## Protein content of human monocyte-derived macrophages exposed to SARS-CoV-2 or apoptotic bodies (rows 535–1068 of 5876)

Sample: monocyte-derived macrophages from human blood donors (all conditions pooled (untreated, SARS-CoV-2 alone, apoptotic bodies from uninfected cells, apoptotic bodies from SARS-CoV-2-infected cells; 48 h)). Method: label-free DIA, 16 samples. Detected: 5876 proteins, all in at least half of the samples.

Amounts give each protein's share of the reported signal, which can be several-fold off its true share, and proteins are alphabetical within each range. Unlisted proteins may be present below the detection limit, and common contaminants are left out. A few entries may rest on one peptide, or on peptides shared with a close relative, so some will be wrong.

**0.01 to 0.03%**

| gene | name |
| --- | --- |
| AARS1 | Alanine--tRNA ligase, cytoplasmic |
| ABHD12 | Lysophosphatidylserine lipase ABHD12 |
| ABI1 | Abl interactor 1 |
| ABRACL | Costars family protein ABRACL |
| ACAA1 | 3-ketoacyl-CoA thiolase, peroxisomal |
| ACE | Angiotensin-converting enzyme |
| ACLY | ATP-citrate synthase |
| ACP1 | Low molecular weight phosphotyrosine protein phosphatase |
| ACP2 | Lysosomal acid phosphatase |
| ACTR1A | Alpha-centractin |
| ACTR1B | Beta-centractin |
| ADGRE5 | Adhesion G protein-coupled receptor E5 |
| ADH5 | Alcohol dehydrogenase class-3 |
| ADSS2 | Adenylosuccinate synthetase isozyme 2 |
| AGPS | Alkyldihydroxyacetonephosphate synthase, peroxisomal |
| AHSA1 | Activator of 90 kDa heat shock protein ATPase homolog 1 |
| AIFM1 | Apoptosis-inducing factor 1, mitochondrial |
| AIFM2 | Ferroptosis suppressor protein 1 |
| AIP | AH receptor-interacting protein |
| AK2 | Adenylate kinase 2, mitochondrial |
| AKR7A2 | Aflatoxin B1 aldehyde reductase member 2 |
| ALCAM | CD166 antigen |
| ALDH1A2 | Retinal dehydrogenase 2 |
| ALDH2 | Aldehyde dehydrogenase, mitochondrial |
| ALDH3A2 | Aldehyde dehydrogenase family 3 member A2 |
| ALDH9A1 | 4-trimethylaminobutyraldehyde dehydrogenase |
| ANKFY1 | Rabankyrin-5 |
| ANPEP | Aminopeptidase N |
| ANXA2P2 | Putative annexin A2-like protein |
| ANXA7 | Annexin A7 |
| AP1B1 | AP-1 complex subunit beta-1 |
| AP1M1 | AP-1 complex subunit mu-1 |
| AP2S1 | AP-2 complex subunit sigma |
| APCS | Serum amyloid P-component |
| APEX1 | DNA repair nuclease/redox regulator APEX1 |
| APMAP | Adipocyte plasma membrane-associated protein |
| APOBR | Apolipoprotein B receptor |
| APOD | Apolipoprotein D |
| ARAP1 | Arf-GAP with Rho-GAP domain, ANK repeat and PH domain-containing protein 1 |
| ARCN1 | Coatomer subunit delta |
| ARHGAP1 | Rho GTPase-activating protein 1 |
| ARHGAP17 | Rho GTPase-activating protein 17 |
| ARHGAP25 | Rho GTPase-activating protein 25 |
| ARL8A | ADP-ribosylation factor-like protein 8A |
| ASPH | Aspartyl/asparaginyl beta-hydroxylase |
| ATG3 | Ubiquitin-like-conjugating enzyme ATG3 |
| ATG7 | Ubiquitin-like modifier-activating enzyme ATG7 |
| ATL3 | Atlastin-3 |
| ATP11B | Phospholipid-transporting ATPase IF |
| ATP13A1 | Endoplasmic reticulum transmembrane helix translocase |
| ATP2C1 | Calcium-transporting ATPase type 2C member 1 |
| ATP5ME | ATP synthase F(0) complex subunit e, mitochondrial |
| ATP6AP1 | V-type proton ATPase subunit S1 |
| ATP6V1C1 | V-type proton ATPase subunit C 1 |
| ATP6V1D | V-type proton ATPase subunit D |
| ATP6V1F | V-type proton ATPase subunit F |
| B2M | Beta-2-microglobulin |
| BID | BH3-interacting domain death agonist |
| BLMH | Bleomycin hydrolase |
| BOLA2 | BolA-like protein 2 |
| BZW1 | eIF5-mimic protein 2 |
| C11orf54 | Ester hydrolase C11orf54 |
| C1QBP | Complement component 1 Q subcomponent-binding protein, mitochondrial |
| CAB39 | Calcium-binding protein 39 |
| CALM1 | Calmodulin-1 |
| CAPN2 | Calpain-2 catalytic subunit |
| CAPNS1 | Calpain small subunit 1 |
| CASP3 | Caspase-3 |
| CAST | Calpastatin |
| CCT5 | T-complex protein 1 subunit epsilon |
| CCT7 | T-complex protein 1 subunit eta |
| CD276 | CD276 antigen |
| CD68 | Macrosialin |
| CD74 | HLA class II histocompatibility antigen gamma chain |
| CD82 | CD82 antigen |
| CD84 | SLAM family member 5 |
| CDK5 | Cyclin-dependent kinase 5 |
| CEP170 | Centrosomal protein of 170 kDa |
| CHP1 | Calcineurin B homologous protein 1 |
| CLTA | Clathrin light chain A |
| CMPK1 | UMP-CMP kinase |
| COMT | Catechol O-methyltransferase |
| COPE | Coatomer subunit epsilon |
| COPG1 | Coatomer subunit gamma-1 |
| COPZ1 | Coatomer subunit zeta-1 |
| CORO7 | Coronin-7 |
| COX5A | Cytochrome c oxidase subunit 5A, mitochondrial |
| COX5B | Cytochrome c oxidase subunit 5B, mitochondrial |
| COX6C | Cytochrome c oxidase subunit 6C |
| CPPED1 | Serine/threonine-protein phosphatase CPPED1 |
| CSE1L | Exportin-2 |
| CSK | Tyrosine-protein kinase CSK |
| CSRP1 | Cysteine and glycine-rich protein 1 |
| CTSC | Dipeptidyl peptidase 1 |
| CTSH | Pro-cathepsin H |
| CTSL | Procathepsin L |
| CUTA | Protein CutA |
| CYC1 | Cytochrome c1, heme protein, mitochondrial |
| CYCS | Cytochrome c |
| CYP1B1 | Cytochrome P450 1B1 |
| DAB2 | Disabled homolog 2 |
| DARS1 | Aspartate--tRNA ligase, cytoplasmic |
| DBI | Acyl-CoA-binding protein |
| DBNL | Drebrin-like protein |
| DCTN2 | Dynactin subunit 2 |
| DDI2 | Protein DDI1 homolog 2 |
| DDT | D-dopachrome decarboxylase |
| DDX19A | ATP-dependent RNA helicase DDX19A |
| DDX3X | ATP-dependent RNA helicase DDX3X |
| DERL1 | Derlin-1 |
| DHCR24 | Delta(24)-sterol reductase |
| DIAPH1 | Protein diaphanous homolog 1 |
| DIP2B | Disco-interacting protein 2 homolog B |
| DNAJB11 | DnaJ homolog subfamily B member 11 |
| DNAJC13 | DnaJ homolog subfamily C member 13 |
| DNAJC3 | DnaJ homolog subfamily C member 3 |
| DNPH1 | 5-hydroxymethyl-dUMP N-hydrolase |
| DOCK10 | Dedicator of cytokinesis protein 10 |
| DOCK7 | Dedicator of cytokinesis protein 7 |
| DOP1B | Protein DOP1B |
| DPP7 | Dipeptidyl peptidase 2 |
| DPP9 | Dipeptidyl peptidase 9 |
| EBP | 3-beta-hydroxysteroid-Delta(8),Delta(7)-isomerase |
| ECHS1 | Enoyl-CoA hydratase, mitochondrial |
| EIF1 | Eukaryotic translation initiation factor 1 |
| EIF2S2 | Eukaryotic translation initiation factor 2 subunit 2 |
| EIF2S3 | Eukaryotic translation initiation factor 2 subunit 3 |
| EIF3B | Eukaryotic translation initiation factor 3 subunit B |
| EIF3C | Eukaryotic translation initiation factor 3 subunit C |
| EIF3E | Eukaryotic translation initiation factor 3 subunit E |
| EIF3F | Eukaryotic translation initiation factor 3 subunit F |
| EIF3H | Eukaryotic translation initiation factor 3 subunit H |
| EIF4B | Eukaryotic translation initiation factor 4B |
| EIF4G1 | Eukaryotic translation initiation factor 4 gamma 1 |
| EMC1 | ER membrane protein complex subunit 1 |
| ENO2 | Gamma-enolase |
| ENO3 | Beta-enolase |
| EPHX1 | Epoxide hydrolase 1 |
| EPRS1 | Bifunctional glutamate/proline--tRNA ligase |
| ERAP1 | Endoplasmic reticulum aminopeptidase 1 |
| ERLIN2 | Erlin-2 |
| ESD | S-formylglutathione hydrolase |
| ETF1 | Eukaryotic peptide chain release factor subunit 1 |
| ETFA | Electron transfer flavoprotein subunit alpha, mitochondrial |
| ETFB | Electron transfer flavoprotein subunit beta |
| EVI2B | Protein EVI2B |
| EWSR1 | RNA-binding protein EWS |
| F11R | Junctional adhesion molecule A |
| FAM114A1 | Protein NOXP20 |
| FASN | Fatty acid synthase |
| FDPS | Farnesyl pyrophosphate synthase |
| FDX1 | Adrenodoxin, mitochondrial |
| FKBP3 | Peptidyl-prolyl cis-trans isomerase FKBP3 |
| FLII | Protein flightless-1 homolog |
| FLNC | Filamin-C |
| FTH1 | Ferritin heavy chain |
| FUBP1 | Far upstream element-binding protein 1 |
| FUCA1 | Tissue alpha-L-fucosidase |
| GALE | UDP-glucose 4-epimerase |
| GALK1 | Galactokinase |
| GALNT7 | N-acetylgalactosaminyltransferase 7 |
| GARS1 | Glycine--tRNA ligase |
| GBA1 | Lysosomal acid glucosylceramidase |
| GBE1 | 1,4-alpha-glucan-branching enzyme |
| GCLC | Glutamate--cysteine ligase catalytic subunit |
| GCN1 | Stalled ribosome sensor GCN1 |
| GDI1 | Rab GDP dissociation inhibitor alpha |
| GIMAP4 | GTPase IMAP family member 4 |
| GK | Glycerol kinase |
| GLB1 | Beta-galactosidase |
| GLIPR2 | Golgi-associated plant pathogenesis-related protein 1 |
| GLO1 | Lactoylglutathione lyase |
| GLOD4 | Glyoxalase domain-containing protein 4 |
| GLUL | Glutamine synthetase |
| GMFB | Glia maturation factor beta |
| GMFG | Glia maturation factor gamma |
| GMPPB | Mannose-1-phosphate guanylyltransferase catalytic subunit beta |
| GMPS | GMP synthase [glutamine-hydrolyzing] |
| GNAS | Guanine nucleotide-binding protein G(s) subunit alpha isoforms short |
| GNG5 | Guanine nucleotide-binding protein G(I)/G(S)/G(O) subunit gamma-5 |
| GNPDA1 | Glucosamine-6-phosphate deaminase 1 |
| GNS | N-acetylglucosamine-6-sulfatase |
| GPD1 | Glycerol-3-phosphate dehydrogenase [NAD(+)], cytoplasmic |
| GPD2 | Glycerol-3-phosphate dehydrogenase, mitochondrial |
| GPT | Alanine aminotransferase 1 |
| GRHPR | Glyoxylate reductase/hydroxypyruvate reductase |
| GRIPAP1 | GRIP1-associated protein 1 |
| GRN | Progranulin |
| GSDME | Gasdermin-E |
| GSS | Glutathione synthetase |
| GUSB | Beta-glucuronidase |
| GYG1 | Glycogenin-1 |
| H2AC18 | Histone H2A type 2-A |
| HADH | Hydroxyacyl-coenzyme A dehydrogenase, mitochondrial |
| HARS1 | Histidine--tRNA ligase, cytoplasmic |
| HAS1 | Hyaluronan synthase 1 |
| HCK | Tyrosine-protein kinase HCK |
| HCLS1 | Hematopoietic lineage cell-specific protein |
| HDLBP | Vigilin |
| HEBP1 | Heme-binding protein 1 |
| HEXA | Beta-hexosaminidase subunit alpha |
| HGH1 | Protein HGH1 homolog |
| HINT1 | Adenosine 5'-monophosphoramidase HINT1 |
| HK2 | Hexokinase-2 |
| HLA-DPA1 | HLA class II histocompatibility antigen, DP alpha 1 chain |
| HLA-DPB1 | HLA class II histocompatibility antigen, DP beta 1 chain |
| HMGB1 | High mobility group protein B1 |
| HNRNPA1 | Heterogeneous nuclear ribonucleoprotein A1 |
| HNRNPC | Heterogeneous nuclear ribonucleoproteins C1/C2 |
| HNRNPD | Heterogeneous nuclear ribonucleoprotein D0 |
| HNRNPU | Heterogeneous nuclear ribonucleoprotein U |
| HRG | Histidine-rich glycoprotein |
| HSD17B10 | 3-hydroxyacyl-CoA dehydrogenase type-2 |
| HSD17B12 | Very-long-chain 3-oxoacyl-CoA reductase |
| IARS1 | Isoleucine--tRNA ligase, cytoplasmic |
| IARS2 | Isoleucine--tRNA ligase, mitochondrial |
| ICAM1 | Intercellular adhesion molecule 1 |
| IDH3A | Isocitrate dehydrogenase [NAD] subunit alpha, mitochondrial |
| IL18 | Interleukin-18 |
| IMMT | MICOS complex subunit MIC60 |
| IMPDH2 | Inosine-5'-monophosphate dehydrogenase 2 |
| IPO7 | Importin-7 |
| IQGAP2 | Ras GTPase-activating-like protein IQGAP2 |
| IRGQ | Immunity-related GTPase family Q protein |
| ISOC1 | Isochorismatase domain-containing protein 1 |
| ITGA6 | Integrin alpha-6 |
| ITGAL | Integrin alpha-L |
| KARS1 | Lysine--tRNA ligase |
| KCNAB2 | Voltage-gated potassium channel subunit beta-2 |
| KHDRBS1 | KH domain-containing, RNA-binding, signal transduction-associated protein 1 |
| KHSRP | Far upstream element-binding protein 2 |
| KIAA0930 | Uncharacterized protein KIAA0930 |
| KPNA4 | Importin subunit alpha-3 |
| LAPTM5 | Lysosomal-associated transmembrane protein 5 |
| LARS1 | Leucine--tRNA ligase, cytoplasmic |
| LGMN | Legumain |
| LILRB4 | Leukocyte immunoglobulin-like receptor subfamily B member 4 |
| LIMK1 | LIM domain kinase 1 |
| LITAF | Lipopolysaccharide-induced tumor necrosis factor-alpha factor |
| LMNA | Prelamin-A/C |
| LPCAT2 | Lysophosphatidylcholine acyltransferase 2 |
| LRP1 | Prolow-density lipoprotein receptor-related protein 1 |
| LRPAP1 | Alpha-2-macroglobulin receptor-associated protein |
| LRRC47 | Leucine-rich repeat-containing protein 47 |
| LRRFIP1 | Leucine-rich repeat flightless-interacting protein 1 |
| M6PR | Cation-dependent mannose-6-phosphate receptor |
| MACF1 | Microtubule-actin cross-linking factor 1, isoforms 1/2/3/4/5 |
| MAP2K2 | Dual specificity mitogen-activated protein kinase kinase 2 |
| MAP4 | Microtubule-associated protein 4 |
| MAPK1 | Mitogen-activated protein kinase 1 |
| MAPK13 | Mitogen-activated protein kinase 13 |
| MAPRE1 | Microtubule-associated protein RP/EB family member 1 |
| MARS1 | Methionine--tRNA ligase, cytoplasmic |
| MAT2A | S-adenosylmethionine synthase isoform type-2 |
| MAT2B | Methionine adenosyltransferase 2 subunit beta |
| MCTS1 | Malignant T-cell-amplified sequence 1 |
| MCU | Calcium uniporter protein, mitochondrial |
| ME2 | NAD-dependent malic enzyme, mitochondrial |
| MESD | LRP chaperone MESD |
| MFSD10 | Major facilitator superfamily domain-containing protein 10 |
| MGLL | Monoglyceride lipase |
| MIA2 | Melanoma inhibitory activity protein 2 |
| MLEC | Malectin |
| MMP9 | Matrix metalloproteinase-9 |
| MPP1 | 55 kDa erythrocyte membrane protein |
| MRPL37 | Large ribosomal subunit protein mL37 |
| MSR1 | Macrophage scavenger receptor types I and II |
| MTCH2 | Mitochondrial carrier homolog 2 |
| MYDGF | Myeloid-derived growth factor |
| MYO1C | Unconventional myosin-Ic |
| MYO1F | Unconventional myosin-If |
| MYO5A | Unconventional myosin-Va |
| MYO9B | Unconventional myosin-IXb |
| NACA2 | Nascent polypeptide-associated complex subunit alpha-2 |
| NADSYN1 | Glutamine-dependent NAD(+) synthetase |
| NAMPT | Nicotinamide phosphoribosyltransferase |
| NAPA | Alpha-soluble NSF attachment protein |
| NCKAP1L | Nck-associated protein 1-like |
| NCL | Nucleolin |
| NCLN | BOS complex subunit NCLN |
| NCSTN | Nicastrin |
| NDUFV2 | NADH dehydrogenase [ubiquinone] flavoprotein 2, mitochondrial |
| NECAP2 | Adaptin ear-binding coat-associated protein 2 |
| NIBAN1 | Protein Niban 1 |
| NIBAN2 | Protein Niban 2 |
| NIPBL | Nipped-B-like protein |
| NMT1 | Glycylpeptide N-tetradecanoyltransferase 1 |
| NNT | NAD(P) transhydrogenase, mitochondrial |
| NOMO1 | BOS complex subunit NOMO1 |
| NONO | Non-POU domain-containing octamer-binding protein |
| NPC2 | NPC intracellular cholesterol transporter 2 |
| NPEPPS | Puromycin-sensitive aminopeptidase |
| NPL | N-acetylneuraminate lyase |
| NPTN | Neuroplastin |
| NRAS | GTPase NRas |
| NSFL1C | NSFL1 cofactor p47 |
| NUCB1 | Nucleobindin-1 |
| OCIAD1 | OCIA domain-containing protein 1 |
| OGDH | 2-oxoglutarate dehydrogenase complex component E1 |
| OTUB1 | Ubiquitin thioesterase OTUB1 |
| PA2G4 | Proliferation-associated protein 2G4 |
| PABPC1 | Polyadenylate-binding protein 1 |
| PACS1 | Phosphofurin acidic cluster sorting protein 1 |
| PACSIN2 | Protein kinase C and casein kinase substrate in neurons protein 2 |
| PAK2 | Serine/threonine-protein kinase PAK 2 |
| PAPSS1 | Bifunctional 3'-phosphoadenosine 5'-phosphosulfate synthase 1 |
| PAXX | Protein PAXX |
| PBDC1 | Protein PBDC1 |
| PC | Pyruvate carboxylase, mitochondrial |
| PCBD1 | Pterin-4-alpha-carbinolamine dehydratase |
| PCCA | Propionyl-CoA carboxylase alpha chain, mitochondrial |
| PCMT1 | Protein-L-isoaspartate(D-aspartate) O-methyltransferase |
| PDE3B | cGMP-inhibited 3',5'-cyclic phosphodiesterase 3B |
| PDHA1 | Pyruvate dehydrogenase E1 component subunit alpha, somatic form, mitochondrial |
| PDXDC1 | Pyridoxal-dependent decarboxylase domain-containing protein 1 |
| PFKL | ATP-dependent 6-phosphofructokinase, liver type |
| PFKP | ATP-dependent 6-phosphofructokinase, platelet type |
| PGAM5 | Serine/threonine-protein phosphatase PGAM5, mitochondrial |
| PGM3 | Phosphoacetylglucosamine mutase |
| PICALM | Phosphatidylinositol-binding clathrin assembly protein |
| PLBD1 | Phospholipase B-like 1 |
| PLBD2 | Putative phospholipase B-like 2 |
| PLEKHO2 | Pleckstrin homology domain-containing family O member 2 |
| PLOD3 | Multifunctional procollagen lysine hydroxylase and glycosyltransferase LH3 |
| PLPP3 | Phospholipid phosphatase 3 |
| PMM2 | Phosphomannomutase 2 |
| POTEKP | Putative beta-actin-like protein 3 |
| PPA1 | Inorganic pyrophosphatase |
| PPA2 | Inorganic pyrophosphatase 2, mitochondrial |
| PPIF | Peptidyl-prolyl cis-trans isomerase F, mitochondrial |
| PPP1CA | Serine/threonine-protein phosphatase PP1-alpha catalytic subunit |
| PPP1R7 | Protein phosphatase 1 regulatory subunit 7 |
| PRAM1 | PML-RARA-regulated adapter molecule 1 |
| PREP | Prolyl endopeptidase |
| PRKACA | cAMP-dependent protein kinase catalytic subunit alpha |
| PRKCD | Protein kinase C delta type |
| PRKDC | DNA-dependent protein kinase catalytic subunit |
| PRMT1 | Protein arginine N-methyltransferase 1 |
| PSMA5 | Proteasome subunit alpha type-5 |
| PSMB4 | Proteasome subunit beta type-4 |
| PSMB6 | Proteasome subunit beta type-6 |
| PSMB7 | Proteasome subunit beta type-7 |
| PSMB8 | Proteasome subunit beta type-8 |
| PSMC1 | 26S proteasome regulatory subunit 4 |
| PSMC2 | 26S proteasome regulatory subunit 7 |
| PSMC5 | 26S proteasome regulatory subunit 8 |
| PSMD1 | 26S proteasome non-ATPase regulatory subunit 1 |
| PSMD11 | 26S proteasome non-ATPase regulatory subunit 11 |
| PSMD12 | 26S proteasome non-ATPase regulatory subunit 12 |
| PSMD14 | 26S proteasome non-ATPase regulatory subunit 14 |
| PSMD2 | 26S proteasome non-ATPase regulatory subunit 2 |
| PSMD6 | 26S proteasome non-ATPase regulatory subunit 6 |
| PSMD7 | 26S proteasome non-ATPase regulatory subunit 7 |
| PSMD8 | 26S proteasome non-ATPase regulatory subunit 8 |
| PTBP1 | Polypyrimidine tract-binding protein 1 |
| PTPA | Serine/threonine-protein phosphatase 2A activator |
| PTPN1 | Tyrosine-protein phosphatase non-receptor type 1 |
| PTPRE | Receptor-type tyrosine-protein phosphatase epsilon |
| PYGB | Glycogen phosphorylase, brain form |
| RAB13 | Ras-related protein Rab-13 |
| RAB1B | Ras-related protein Rab-1B |
| RAB21 | Ras-related protein Rab-21 |
| RAB31 | Ras-related protein Rab-31 |
| RAB8B | Ras-related protein Rab-8B |
| RAD23B | UV excision repair protein RAD23 homolog B |
| RALB | Ras-related protein Ral-B |
| RANBP1 | Ran-specific GTPase-activating protein |
| RARS1 | Arginine--tRNA ligase, cytoplasmic |
| RDH11 | Retinol dehydrogenase 11 |
| RDX | Radixin |
| RECQL | ATP-dependent DNA helicase Q1 |
| RENBP | N-acylglucosamine 2-epimerase |
| RETREG3 | Reticulophagy regulator 3 |
| RHOG | Rho-related GTP-binding protein RhoG |
| RPL10A | Large ribosomal subunit protein uL1 |
| RPL12 | Large ribosomal subunit protein uL11 |
| RPL13 | Large ribosomal subunit protein eL13 |
| RPL18 | Large ribosomal subunit protein eL18 |
| RPL23 | Large ribosomal subunit protein uL14 |
| RPL23A | Large ribosomal subunit protein uL23 |
| RPL24 | Large ribosomal subunit protein eL24 |
| RPL32 | Large ribosomal subunit protein eL32 |
| RPL36 | Large ribosomal subunit protein eL36 |
| RPL4 | Large ribosomal subunit protein uL4 |
| RPL6 | Large ribosomal subunit protein eL6 |
| RPL7 | Large ribosomal subunit protein uL30 |
| RPLP0 | Large ribosomal subunit protein uL10 |
| RPLP2 | Large ribosomal subunit protein P2 |
| RPS13 | Small ribosomal subunit protein uS15 |
| RPS16 | Small ribosomal subunit protein uS9 |
| RPS18 | Small ribosomal subunit protein uS13 |
| RPS19 | Small ribosomal subunit protein eS19 |
| RPS20 | Small ribosomal subunit protein uS10 |
| RPS21 | Small ribosomal subunit protein eS21 |
| RPS24 | Small ribosomal subunit protein eS24 |
| RPS27 | Small ribosomal subunit protein eS27 |
| RPS28 | Small ribosomal subunit protein eS28 |
| RPS4X | Small ribosomal subunit protein eS4, X isoform |
| RPS5 | Small ribosomal subunit protein uS7 |
| RPS6 | Small ribosomal subunit protein eS6 |
| RPS6KA1 | Ribosomal protein S6 kinase alpha-1 |
| RPS7 | Small ribosomal subunit protein eS7 |
| RPS8 | Small ribosomal subunit protein eS8 |
| RPS9 | Small ribosomal subunit protein uS4 |
| RRBP1 | Ribosome-binding protein 1 |
| SACM1L | Phosphatidylinositol-3-phosphatase SAC1 |
| SCAMP2 | Secretory carrier-associated membrane protein 2 |
| SCAMP3 | Secretory carrier-associated membrane protein 3 |
| SCCPDH | Saccharopine dehydrogenase-like oxidoreductase |
| SCP2 | Sterol carrier protein 2 |
| SCPEP1 | Retinoid-inducible serine carboxypeptidase |
| SDCBP | Syntenin-1 |
| SDHB | Succinate dehydrogenase [ubiquinone] iron-sulfur subunit, mitochondrial |
| SDS | L-serine dehydratase/L-threonine deaminase |
| SDSL | Serine dehydratase-like |
| SEC11A | Signal peptidase complex catalytic subunit SEC11A |
| SEC24C | Protein transport protein Sec24C |
| SEC31A | Protein transport protein Sec31A |
| SEC61A1 | Protein transport protein Sec61 subunit alpha isoform 1 |
| SEC61B | Protein transport protein Sec61 subunit beta |
| SEPTIN11 | Septin-11 |
| SEPTIN2 | Septin-2 |
| SERPINA3 | Alpha-1-antichymotrypsin |
| SERPINB9 | Serpin B9 |
| SERPING1 | Plasma protease C1 inhibitor |
| SET | Protein SET |
| SF3B3 | Splicing factor 3B subunit 3 |
| SFPQ | Splicing factor, proline- and glutamine-rich |
| SH3BP1 | SH3 domain-binding protein 1 |
| SHMT2 | Serine hydroxymethyltransferase, mitochondrial |
| SHTN1 | Shootin-1 |
| SKAP2 | Src kinase-associated phosphoprotein 2 |
| SKP1 | S-phase kinase-associated protein 1 |
| SLC16A3 | Monocarboxylate transporter 4 |
| SLC25A11 | Mitochondrial 2-oxoglutarate/malate carrier protein |
| SLC25A13 | Electrogenic aspartate/glutamate antiporter SLC25A13, mitochondrial |
| SLC25A20 | Mitochondrial carnitine/acylcarnitine carrier protein |
| SLC25A24 | Mitochondrial adenyl nucleotide antiporter SLC25A24 |
| SLC27A1 | Long-chain fatty acid transport protein 1 |
| SLC27A3 | Long-chain fatty acid transport protein 3 |
| SLC38A10 | Solute carrier family 38 member 10 |
| SLC39A11 | Zinc transporter ZIP11 |
| SMS | Spermine synthase |
| SNX1 | Sorting nexin-1 |
| SNX5 | Sorting nexin-5 |
| SOAT1 | Sterol O-acyltransferase 1 |
| SOD1 | Superoxide dismutase [Cu-Zn] |
| SPCS2 | Signal peptidase complex subunit 2 |
| SPNS1 | Protein spinster homolog 1 |
| SPR | Sepiapterin reductase |
| SPTAN1 | Spectrin alpha chain, non-erythrocytic 1 |
| SRM | Spermidine synthase |
| SRSF6 | Serine/arginine-rich splicing factor 6 |
| SSR3 | Translocon-associated protein subunit gamma |
| SSR4 | Translocon-associated protein subunit delta |
| STEAP3 | Metalloreductase STEAP3 |
| STK10 | Serine/threonine-protein kinase 10 |
| STK38 | Serine/threonine-protein kinase 38 |
| STK4 | Serine/threonine-protein kinase 4 |
| STOM | Stomatin |
| STRAP | Serine-threonine kinase receptor-associated protein |
| STT3B | Dolichyl-diphosphooligosaccharide--protein glycosyltransferase subunit STT3B |
| STX16 | Syntaxin-16 |
| STXBP2 | Syntaxin-binding protein 2 |
| SUB1 | Activated RNA polymerase II transcriptional coactivator p15 |
| SURF4 | Surfeit locus protein 4 |
| SYNCRIP | Heterogeneous nuclear ribonucleoprotein Q |
| SYNGR2 | Synaptogyrin-2 |
| TAP1 | Antigen peptide transporter 1 |
| TARS1 | Threonine--tRNA ligase 1, cytoplasmic |
| TBC1D2 | TBC1 domain family member 2A |
| TECR | Very-long-chain enoyl-CoA reductase |
| TIGAR | Fructose-2,6-bisphosphatase TIGAR |
| TLR8 | Toll-like receptor 8 |
| TM9SF2 | Transmembrane 9 superfamily member 2 |
| TMBIM1 | Protein lifeguard 3 |
| TMED10 | Transmembrane emp24 domain-containing protein 10 |
| TMED2 | Transmembrane emp24 domain-containing protein 2 |
| TMED5 | Transmembrane emp24 domain-containing protein 5 |
| TMEM205 | Transmembrane protein 205 |
| TMEM43 | Transmembrane protein 43 |
| TMOD3 | Tropomodulin-3 |
| TMSB10 | Thymosin beta-10 |
| TMX1 | Thioredoxin-related transmembrane protein 1 |
| TNPO1 | Transportin-1 |
| TNS3 | Tensin-3 |
| TOLLIP | Toll-interacting protein |
| TOMM40 | Mitochondrial import receptor subunit TOM40 homolog |
| TOR1AIP2 | Torsin-1A-interacting protein 2 |
| TPMT | Thiopurine S-methyltransferase |
| TPP2 | Tripeptidyl-peptidase 2 |
| TPRG1L | Tumor protein p63-regulated gene 1-like protein |
| TPT1 | Translationally-controlled tumor protein |
| TRADD | Tumor necrosis factor receptor type 1-associated DEATH domain protein |
| TRIM28 | Transcription intermediary factor 1-beta |
| TUBA4A | Tubulin alpha-4A chain |
| TXNDC12 | Thioredoxin domain-containing protein 12 |
| TXNDC17 | Thioredoxin domain-containing protein 17 |
| TXNDC5 | Thioredoxin domain-containing protein 5 |
| TXNL1 | Thioredoxin-like protein 1 |
| TYROBP | TYRO protein tyrosine kinase-binding protein |
| UAP1L1 | UDP-N-acetylhexosamine pyrophosphorylase-like protein 1 |
| UBE2K | Ubiquitin-conjugating enzyme E2 K |
| UBE2M | NEDD8-conjugating enzyme Ubc12 |
| UBE2V1 | Ubiquitin-conjugating enzyme E2 variant 1 |
| UBE2V2 | Ubiquitin-conjugating enzyme E2 variant 2 |
| UCHL1 | Ubiquitin carboxyl-terminal hydrolase isozyme L1 |
| UCHL3 | Ubiquitin carboxyl-terminal hydrolase isozyme L3 |
| UFC1 | Ubiquitin-fold modifier-conjugating enzyme 1 |
| UFM1 | Ubiquitin-fold modifier 1 |
| UGGT1 | UDP-glucose:glycoprotein glucosyltransferase 1 |
| UQCRFS1 | Cytochrome b-c1 complex subunit Rieske, mitochondrial |
| UROD | Uroporphyrinogen decarboxylase |
| USP14 | Ubiquitin carboxyl-terminal hydrolase 14 |
| USP5 | Ubiquitin carboxyl-terminal hydrolase 5 |
| USP7 | Ubiquitin carboxyl-terminal hydrolase 7 |
| VAMP3 | Vesicle-associated membrane protein 3 |
| VAMP8 | Vesicle-associated membrane protein 8 |
| VPS33B | Vacuolar protein sorting-associated protein 33B |
| VPS4A | Vacuolar protein sorting-associated protein 4A |
| VWA5A | von Willebrand factor A domain-containing protein 5A |
| WAS | Actin nucleation-promoting factor WAS |
| WASF2 | Actin-binding protein WASF2 |
| WASHC5 | WASH complex subunit 5 |
| WDFY4 | WD repeat- and FYVE domain-containing protein 4 |
| WDR91 | WD repeat-containing protein 91 |
| XPNPEP1 | Xaa-Pro aminopeptidase 1 |
| XRCC5 | X-ray repair cross-complementing protein 5 |
| YARS1 | Tyrosine--tRNA ligase, cytoplasmic |
| YBX1 | Y-box-binding protein 1 |
| YBX3 | Y-box-binding protein 3 |
| YIPF3 | Protein YIPF3 |
| YWHAH | 14-3-3 protein eta |
| ZFYVE16 | Zinc finger FYVE domain-containing protein 16 |